**Mus musculus Idh2 – Isocitrate dehydrogenase [NADP], mitochondrial [P54071] (entries 1 to 206 of 619)**

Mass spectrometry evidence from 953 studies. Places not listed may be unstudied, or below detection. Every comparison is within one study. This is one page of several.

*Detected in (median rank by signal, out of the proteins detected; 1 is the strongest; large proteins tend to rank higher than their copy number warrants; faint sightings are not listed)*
  right ventricle: rank 19 of 4800 (4 studies, 12 to 23)
  right atrium: rank 22 of 5500 (2 studies, 13 to 30)
  left ventricle: rank 20 of 4600 (7 studies, 12 to 33)
  heart infarct border zone: rank 17 of 2900 (1 study)
  cardiomyocytes: rank 13 of 1600 (4 studies, 5 to 32)
  heart left ventricle: rank 16 of 2500 (8 studies, middle half 14 to 34)
  cardiac outflow tract: rank 26 of 6200 (1 study)
  heart: rank 19 of 3300 (40 studies, middle half 14 to 30)
  kidney tubules: rank 26 of 6100 (2 studies, 23 to 30)
  left atrium: rank 26 of 5300 (2 studies, 13 to 38)
  reprogrammed hepatocytes: rank 33 of 3800 (1 study)
  kidney: rank 37 of 4600 (29 studies, middle half 26 to 65)
  kidney (Mus musculus with Mouse kidney parvovirus): rank 27 of 2100 (1 study)
  hepatoma cells: rank 55 of 8600 (1 study)
  MIN6 cells: rank 52 of 5600 (2 studies, 32 to 72)
  soleus muscle: rank 38 of 2700 (9 studies, middle half 23 to 45)
  diaphragm: rank 63 of 6100 (1 study)
  muscle-tendon junction: rank 52 of 3400 (1 study)
  type II pneumocytes: rank 41 of 1600 (1 study)
  KP-1 cells: rank 65 of 3600 (1 study)
  astrocytes: rank 96 of 6800 (2 studies, 85 to 110)
  pancreatic islets: rank 92 of 5500 (7 studies, 43 to 230)
  fetal liver HSPCs: rank 81 of 3800 (1 study)
  GT1-7 cells: rank 83 of 3700 (1 study)
  mesangial cells: rank 81 of 3500 (1 study)
  glomeruli: rank 140 of 9700 (1 study)
  adipose tissue: rank 110 of 6500 (1 study)
  alveolar type 2 cells: rank 87 of 3700 (1 study)
  Y1 cells: rank 84 of 3400 (1 study)
  blood progenitor cells: rank 140 of 8300 (1 study)
  brown adipose tissue: rank 95 of 3800 (12 studies, middle half 68 to 110)
  embryonic heart ventricle: rank 35 of 500 (1 study)
  submandibular gland: rank 99 of 3900 (1 study)
  pancreatic epithelial cells: rank 120 of 5400 (1 study)
  superior mesenteric artery: rank 85 of 2400 (1 study)
  stomach: rank 150 of 7700 (3 studies, 140 to 200)
  gastric epithelial cells: rank 120 of 4400 (1 study)
  extensor digitorum longus muscle: rank 110 of 3400 (2 studies, 100 to 110)
  muscle: rank 110 of 3500 (3 studies, 93 to 120)
  hematopoietic progenitor cells: rank 160 of 6600 (1 study)
  kidney glomerulus: rank 180 of 8800 (1 study)
  lung fibroblasts: rank 160 of 7100 (1 study)
  embryo head: rank 170 of 7400 (1 study)
  preMegE bone marrow progenitors: rank 130 of 4200 (1 study)
  trachea: rank 74 of 1300 (1 study)
  ovary: rank 170 of 6900 (2 studies, 140 to 210)
  lung tumor: rank 150 of 5000 (2 studies, 140 to 160)
  spinal cord neural stem cells: rank 160 of 5400 (1 study)
  brain endothelial cells: rank 130 of 3700 (6 studies, 24 to 600)
  lacrimal gland: rank 82 of 1500 (1 study)
  EpH4 cells: rank 92 of 1800 (1 study)
  peritoneal mast cells: rank 150 of 4700 (1 study)
  colon epithelium (Mus musculus with Citrobacter rodentium): rank 180 of 6300 (1 study)
  Hoxb8 progenitor cells: rank 150 of 4800 (1 study)
  proximal colon: rank 170 of 5900 (1 study)
  glomerular endothelial cells: rank 140 of 4000 (1 study)
  KPK cells: rank 140 of 3700 (1 study)
  orthotopic ovarian tumor: rank 69 of 930 (1 study)
  primary myoblasts: rank 160 of 5000 (2 studies, 110 to 210)
  lung: rank 160 of 5000 (21 studies, middle half 100 to 230)
  lymph node fibroblastic reticular cells: rank 120 of 2800 (1 study)
  middle cerebral artery: rank 79 of 1100 (1 study)
  fibroblasts: rank 200 of 6400 (2 studies, 170 to 230)
  glomerulus: rank 170 of 4200 (5 studies, 30 to 440)
  thoracic aorta: rank 170 of 4400 (2 studies, 160 to 180)
  cortical cultures: rank 170 of 4200 (1 study)
  podocytes: rank 190 of 5500 (2 studies, 110 to 280)
  distal colon: rank 210 of 6000 (1 study)
  lens: rank 150 of 3100 (2 studies, 110 to 190)
  osteoclasts: rank 160 of 3400 (1 study)
  colon (Mus musculus with Citrobacter rodentium): rank 190 of 4700 (1 study)
  kidney cortex: rank 120 of 1800 (1 study)
  skeletal muscle: rank 160 of 3000 (16 studies, middle half 110 to 200)
  thymus: rank 250 of 7800 (3 studies, 120 to 380)
  kidney medullary cells: rank 180 of 4200 (1 study)
  3T3-L1 adipocytes: rank 160 of 3000 (1 study)
  triceps brachii muscle: rank 130 of 2000 (1 study)
  heart endothelial cells: rank 83 of 820 (1 study)
  forepaw: rank 170 of 3500 (1 study)
  lineage-negative bone marrow cells: rank 190 of 4000 (1 study)
  cecum: rank 190 of 4200 (1 study)
  gastrocnemius muscle: rank 160 of 2700 (7 studies, 110 to 490)
  circle of Willis: rank 190 of 4000 (1 study)
  cortical GFP-negative cells: rank 190 of 3900 (2 studies, 180 to 200)
  colon epithelial cells: rank 210 of 4700 (5 studies, 100 to 720)
  preCFU-E bone marrow progenitors: rank 200 of 4400 (1 study)
  mIMCD-3 cells: rank 220 of 5100 (2 studies, 200 to 240)
  NIH-3T3 cells: rank 200 of 4100 (10 studies, middle half 150 to 320)
  femur: rank 190 of 3700 (2 studies, 43 to 340)
  cancer-associated fibroblasts: rank 230 of 5500 (1 study)
  aortic root: rank 150 of 2400 (1 study)
  B16 cells: rank 240 of 5600 (1 study)
  microglia: rank 240 of 5600 (10 studies, middle half 220 to 290)
  large intestine: rank 270 of 7300 (1 study)
  NCU10K cells: rank 190 of 3600 (1 study)
  bone marrow monocytes: rank 210 of 4100 (1 study)
  sublingual gland: rank 200 of 3900 (1 study)
  rectus femoris muscle: rank 170 of 2700 (1 study)
  tibialis anterior muscle: rank 150 of 1900 (4 studies, 99 to 150)
  cortical neurons (Mus musculus with West Nile virus): rank 230 of 4800 (1 study)
  somites: rank 290 of 7500 (1 study)
  Hoxb8-FL cells: rank 170 of 2600 (1 study)
  pancreas: rank 180 of 2700 (5 studies, 34 to 300)
  immortalized macrophages: rank 200 of 3400 (2 studies, 160 to 250)
  N9 microglia: rank 280 of 6300 (1 study)
  epididymal white adipose tissue: rank 240 of 4800 (5 studies, 180 to 400)
  back skin: rank 210 of 3600 (1 study)
  quadriceps muscle: rank 200 of 3100 (3 studies, 150 to 330)
  anterior presomitic mesoderm: rank 310 of 7500 (1 study)
  iKras PDAC cells: rank 260 of 5100 (1 study)
  muscle stem cells: rank 280 of 5900 (2 studies, 210 to 340)
  colon enterocytes: rank 140 of 1500 (1 study)
  macrophages: rank 270 of 5500 (2 studies, 230 to 300)
  cortical thymic epithelial cells: rank 200 of 2900 (1 study)
  small intestine epithelium: rank 240 of 4200 (2 studies, 220 to 250)
  AML cells: rank 270 of 5600 (1 study)
  cortical astrocytes: rank 230 of 3900 (2 studies, 180 to 280)
  pancreatic cancer cells: rank 310 of 7100 (1 study)
  gonadal white adipocytes: rank 330 of 7600 (1 study)
  Pfa1 cells: rank 240 of 4100 (1 study)
  cortical cultures (Mus musculus with Human alphaherpesvirus 1): rank 240 of 4100 (1 study)
  intestinal epithelial cells: rank 320 of 7300 (1 study)
  peritoneal macrophages: rank 310 of 6800 (1 study)
  spinal cord stem cell cultures: rank 270 of 4900 (1 study)
  BV-2 cells: rank 300 of 6000 (5 studies, 150 to 500)
  aorta: rank 200 of 2800 (6 studies, 110 to 320)
  bone marrow inflammatory monocytes: rank 310 of 6700 (1 study)
  forearm bone: rank 310 of 6400 (1 study)
  skeletal muscle fibers: rank 150 of 1500 (3 studies, 19 to 350)
  peritoneal exudate cells: rank 260 of 4700 (1 study)
  embryonic cerebral cortex: rank 300 of 6200 (2 studies, 300 to 310)
  spinal cord macrophages: rank 360 of 8400 (1 study)
  liver: rank 260 of 4500 (97 studies, middle half 180 to 370)
  colon crypt stem cells: rank 160 of 1600 (1 study)
  pelvis: rank 310 of 6100 (1 study)
  RAW264.7 cells: rank 240 of 3800 (6 studies, 160 to 600)
  neural stem cells: rank 240 of 3600 (4 studies, 89 to 1200)
  colon: rank 240 of 3400 (11 studies, middle half 170 to 300)
  colon absorptive progenitor cells: rank 170 of 1600 (1 study)
  liver-recruited macrophages: rank 280 of 4600 (1 study)
  hippocampal neurons: rank 360 of 7300 (2 studies, 280 to 440)
  subcutaneous white adipose tissue: rank 330 of 6100 (3 studies, 320 to 410)
  preosteoclasts: rank 320 of 5600 (1 study)
  posterior presomitic mesoderm: rank 370 of 7400 (1 study)
  LM3 cells: rank 330 of 5800 (1 study)
  neocortex: rank 310 of 5100 (1 study)
  AML12 cells: rank 280 of 4100 (3 studies, 79 to 420)
  LSK hematopoietic stem and progenitor cells: rank 170 of 1500 (1 study)
  neuroblastoma tumor: rank 400 of 8200 (2 studies, 360 to 430)
  hepatocytes: rank 280 of 3900 (5 studies, 120 to 690)
  splenic red pulp macrophages: rank 350 of 6400 (1 study)
  IMG microglial cells: rank 390 of 7700 (2 studies, 390 to 400)
  blood basophils: rank 270 of 3700 (1 study)
  Hoxb8-derived neutrophils: rank 280 of 3900 (1 study)
  dorsal root ganglion macrophages: rank 190 of 1900 (1 study)
  tendon: rank 250 of 3000 (2 studies, 150 to 350)
  nucleus pulposus: rank 300 of 4300 (1 study)
  hematopoietic stem cells: rank 180 of 1500 (3 studies, 160 to 190)
  pluripotent stem cells: rank 390 of 7000 (1 study)
  J774A.1 cells: rank 360 of 5900 (1 study)
  intestinal organoids: rank 320 of 4600 (3 studies, 190 to 500)
  BMA3.1A7 cells: rank 350 of 5500 (1 study)
  cultured microglia: rank 410 of 7000 (1 study)
  small cell lung cancer cells: rank 370 of 5700 (1 study)
  calvaria: rank 330 of 4600 (1 study)
  mixed forebrain culture: rank 280 of 3300 (1 study)
  suprachiasmatic nucleus: rank 190 of 1500 (1 study)
  tail tendon: rank 240 of 2300 (1 study)
  mast cells: rank 400 of 6600 (1 study)
  kidney abscess (Mus musculus with Staphylococcus aureus): rank 230 of 2100 (1 study)
  MEF cells: rank 360 of 5100 (1 study)
  gonadal adipose tissue: rank 400 of 6400 (1 study)
  primary hepatocytes: rank 360 of 4900 (2 studies, 340 to 370)
  subcutaneous adipose tissue: rank 400 of 6200 (2 studies, 160 to 640)
  forebrain: rank 350 of 4700 (2 studies, 180 to 520)
  renal proximal tubule cells: rank 240 of 2000 (1 study)
  small mesenteric artery: rank 170 of 1100 (1 study)
  jejunum: rank 360 of 4500 (4 studies, 250 to 1800)
  lung adenocarcinoma cells: rank 400 of 5500 (1 study)
  C2C12 myotubes: rank 330 of 3700 (4 studies, 140 to 770)
  abscess interface (Mus musculus with Staphylococcus aureus): rank 260 of 2200 (1 study)
  Neuro-2a cells: rank 400 of 5200 (4 studies, 340 to 580)
  periodontal ligament: rank 120 of 500 (1 study)
  cerebral microvessels: rank 270 of 2300 (1 study)
  spleen T cells: rank 320 of 3300 (1 study)
  Pfa1 embryonic fibroblasts: rank 250 of 1900 (1 study)
  spleen: rank 460 of 6600 (11 studies, middle half 380 to 550)
  aortic arch: rank 240 of 1700 (3 studies, 230 to 340)
  bone marrow pro/pre-B cells: rank 370 of 4200 (1 study)
  hippocampal slice culture: rank 240 of 1800 (1 study)
  head: rank 450 of 5800 (1 study)
  LLC cells: rank 440 of 5500 (1 study)
  humerus: rank 94 of 240 (1 study)
  NSC-34 cells: rank 480 of 6300 (1 study)
  colon secretory progenitor cells: rank 200 of 1100 (1 study)
  monocytic MDSCs: rank 260 of 1900 (1 study)
  Hoxb8-derived macrophages: rank 440 of 5100 (2 studies, 400 to 480)
  C2C12 cells: rank 480 of 6100 (2 studies, 470 to 480)
  Paneth cells: rank 420 of 4600 (1 study)
  Paneth cells (Mus musculus with Salmonella enterica): rank 420 of 4600 (1 study)
  lung endothelial cells: rank 190 of 900 (1 study)
  embryonic fibroblasts: rank 440 of 4800 (26 studies, middle half 300 to 630)
  intestinal dendritic cells: rank 160 of 580 (1 study)
  leukemia stem cells: rank 500 of 6100 (2 studies, 470 to 530)
  inhibitory forebrain neurons: rank 400 of 3800 (1 study)
  calvarial osteoblasts: rank 450 of 4800 (1 study)